# Proteome of undifferentiated human SH-SY5Y neuroblastoma cells [1-236 of 3068]

SH-SY5Y is a human neuroblastoma cell line widely used as a model of neurons because it can be pushed toward a neuron-like state with retinoic acid. These cells were collected just before any retinoic acid treatment, after growing in standard serum-containing medium. Whole-cell lysates were digested and analysed by label-free mass spectrometry.

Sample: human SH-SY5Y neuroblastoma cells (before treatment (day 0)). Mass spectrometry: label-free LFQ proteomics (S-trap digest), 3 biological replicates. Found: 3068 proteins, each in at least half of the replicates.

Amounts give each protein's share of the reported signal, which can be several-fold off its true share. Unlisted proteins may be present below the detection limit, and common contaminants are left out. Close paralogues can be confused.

H2BC14/H2BC15/H2BC9/…: 62000 ppm
H4C1: 23000 ppm
ACTG1: 20000 ppm
H2AC14/H2AC12/H2AC7/…: 17000 ppm
H3-3A: 14000 ppm
CSE1L: 14000 ppm
TUBA1A/TUBA3D/TUBA3C/…: 10000 ppm
ACTA1/ACTC1/ACTG2/…: 10000 ppm
TUBB4B: 10000 ppm
GAPDH/GAPDHS: 8800 ppm
EEF1A1/EEF1A1P5: 7900 ppm
HMGN2: 7900 ppm
RPS7: 7900 ppm
TUBB2B: 7300 ppm
PPIA/PPIAL4A/PPIAL4G/…: 6700 ppm
ACTB: 6300 ppm
TUBB/TUBB8B: 6200 ppm
HNRNPA2B1: 6000 ppm
TPI1: 5600 ppm
HSP90AB1/HSP90AB3P: 5600 ppm
RPS27A/UBA52/UBB/…: 5500 ppm
H1-4/H1-1: 5500 ppm
ENO1: 5200 ppm
H1-5: 5100 ppm
H3-7: 4800 ppm
STMN2: 4700 ppm
PARK7: 4300 ppm
CFL1: 4200 ppm
HNRNPA1: 4200 ppm
NME2: 4100 ppm
NPM1: 4000 ppm
HSP90AA1/HSP90AA2P: 3900 ppm
HSPA8: 3800 ppm
LDHB/LDHC: 3600 ppm
FSCN1: 3500 ppm
YWHAE: 3400 ppm
GSTP1: 3400 ppm
UCHL1: 3300 ppm
HMGB1/HMGB1P1/SP100: 3200 ppm
LDHA/LDHAL6A: 3200 ppm
HNRNPD: 3100 ppm
PRDX1: 3100 ppm
MDH2: 3100 ppm
PKM/PKLR: 3100 ppm
HNRNPU: 3000 ppm
PFN1: 3000 ppm
HNRNPC/HNRNPCL1/HNRNPCL2/…: 2900 ppm
CCT3: 2800 ppm
H2BC21/H2BC3/H2BC17/…: 2800 ppm
HNRNPA3: 2600 ppm
PGK1/PGK2: 2600 ppm
HSPD1: 2500 ppm
FUS: 2300 ppm
YWHAZ: 2300 ppm
STMN1: 2300 ppm
H2AC6/H2AC25/H2AC4: 2300 ppm
RPL7: 2300 ppm
EEF2: 2200 ppm
HNRNPK: 2200 ppm
YBX1/YBX3: 2200 ppm
YWHAB: 2100 ppm
CALM3/CALM2/CALM1/…: 2100 ppm
PTMA: 2100 ppm
YWHAQ: 2100 ppm
ARHGDIA: 2100 ppm
RPS4X/RPS4Y1/RPS4Y2: 2000 ppm
ALDOA/ALDOB: 2000 ppm
HNRNPH1: 2000 ppm
EIF5A/EIF5AL1/EIF5A2: 2000 ppm
TUBB3: 2000 ppm
HMGB2: 2000 ppm
DPYSL2: 2000 ppm
H1-2: 1900 ppm
YWHAG: 1900 ppm
H2AC21: 1800 ppm
RAN: 1800 ppm
RPS8: 1800 ppm
CKB: 1800 ppm
PGAP1: 1800 ppm
SRSF3: 1700 ppm
EEF1A2: 1700 ppm
SLC25A6: 1700 ppm
TPM4: 1700 ppm
SFPQ: 1700 ppm
SUMO2/SUMO3: 1700 ppm
RPL10/RPL10L: 1700 ppm
H2AZ2/H2AZ1: 1700 ppm
MCMBP: 1600 ppm
DPYSL5: 1600 ppm
PEBP1: 1600 ppm
SOD1: 1600 ppm
HSP90B1/HSP90B2P: 1500 ppm
KPNB1: 1500 ppm
FUBP1: 1500 ppm
NCL: 1500 ppm
PGAM1/PGAM4/PGAM2: 1500 ppm
RPL10A: 1500 ppm
TUFM: 1500 ppm
RBMX/RBMXL2/RBMXL3: 1400 ppm
RPL6: 1400 ppm
RPL15: 1400 ppm
SET/SETSIP: 1400 ppm
HNRNPM: 1400 ppm
BAG1: 1400 ppm
RPL27: 1400 ppm
EIF4A1: 1400 ppm
MATR3: 1400 ppm
MIF: 1400 ppm
ATP5F1B: 1400 ppm
PRDX2: 1400 ppm
CLTC/CLTCL1: 1300 ppm
HSPE1: 1300 ppm
RPL21: 1300 ppm
RPS3A: 1300 ppm
HINT1: 1300 ppm
RPL5: 1300 ppm
CALR: 1300 ppm
ACLY: 1300 ppm
RPS17: 1300 ppm
PRDX6: 1200 ppm
NONO: 1200 ppm
RPS20: 1200 ppm
RACK1: 1200 ppm
HSP90AB2P: 1200 ppm
PTBP1: 1200 ppm
RPS2: 1200 ppm
RPL8: 1200 ppm
MARCKSL1: 1200 ppm
RPL4: 1200 ppm
HSPA5: 1200 ppm
RPSA: 1200 ppm
KHDRBS1/KHDRBS2: 1200 ppm
PCBP1: 1200 ppm
ALYREF: 1200 ppm
PPIB: 1100 ppm
H1-0: 1100 ppm
RPL27A: 1100 ppm
AKR1B1: 1100 ppm
MTCL2: 1100 ppm
DDX39B: 1100 ppm
RPS3: 1100 ppm
RPS15A: 1100 ppm
RPLP0/RPLP0P6: 1100 ppm
SERBP1: 1100 ppm
TCP1: 1100 ppm
RPL14: 1100 ppm
RANBP1: 1100 ppm
PCNA: 1100 ppm
RPL18: 1100 ppm
NME1: 1100 ppm
RPL13: 1100 ppm
RPS11: 1100 ppm
IPO4: 1000 ppm
RPS16: 1000 ppm
RPL7A: 1000 ppm
H1-10: 1000 ppm
MACROH2A1: 1000 ppm
ATP5F1A: 1000 ppm
GPI/SIX5: 1000 ppm
GTPBP4: 990 ppm
HNRNPL: 990 ppm
RPS25: 990 ppm
RPS23: 970 ppm
SNRPD1: 960 ppm
DHX15: 950 ppm
RPL12: 950 ppm
RPL31: 950 ppm
PDIA3: 950 ppm
CCT7: 950 ppm
CRMP1/DPYS: 930 ppm
PCBP2: 930 ppm
EEF1G: 920 ppm
RPS18: 920 ppm
VGF: 920 ppm
RPS19: 920 ppm
CCT6A: 920 ppm
RPL22: 910 ppm
DDX5: 910 ppm
PHB2: 910 ppm
IDH2: 910 ppm
PPP2R1A: 910 ppm
PARP1: 890 ppm
RPS9: 890 ppm
RPL23: 890 ppm
RPS13: 880 ppm
CAP1: 880 ppm
CCT2: 880 ppm
RPS26/RPS26P11: 870 ppm
DHX9: 860 ppm
RPS14: 860 ppm
SNRPD2: 850 ppm
RPS6: 850 ppm
RPL35: 850 ppm
CDC42/RHOJ: 840 ppm
HSPB1: 840 ppm
TRIM28: 840 ppm
RPL19: 830 ppm
TKT: 830 ppm
PEX5: 810 ppm
RPL29: 800 ppm
RPL13A/RPL13AP3: 800 ppm
RPS5: 800 ppm
RAB6A: 800 ppm
CBX3: 800 ppm
LGALS1: 790 ppm
ACOT7/ACOT7L: 790 ppm
RPS10/RPS10P5: 790 ppm
RPL23A: 790 ppm
RBBP4: 780 ppm
FASN: 780 ppm
ILF3: 780 ppm
CNBP: 770 ppm
SYNCRIP: 770 ppm
PDIA6: 760 ppm
HNRNPF: 760 ppm
HSPA1B/HSPA1A: 760 ppm
SRSF7: 760 ppm
GANAB: 750 ppm
RPL39P5/RPL39: 750 ppm
RPLP2: 750 ppm
CCT4: 750 ppm
ILF2: 750 ppm
RPS12: 740 ppm
AHCY: 740 ppm
MDH1: 740 ppm
TPM3: 740 ppm
GNB1: 730 ppm
TRA2B: 730 ppm
RPL3/RPL3L: 730 ppm
HNRNPR: 730 ppm
RPL11: 730 ppm
SLC25A5/SLC25A31: 730 ppm
PA2G4: 720 ppm
ELAVL4: 720 ppm
RPL34: 710 ppm
COX4I1: 710 ppm

Histones, actins, tubulins, glycolytic enzymes and chaperones lead the list, as expected for proliferating cultured cells. Neuronal proteins such as stathmin-2 (STMN2), UCHL1 and tubulin beta-2B are already among the abundant proteins, reflecting the neuroblastic origin of the line.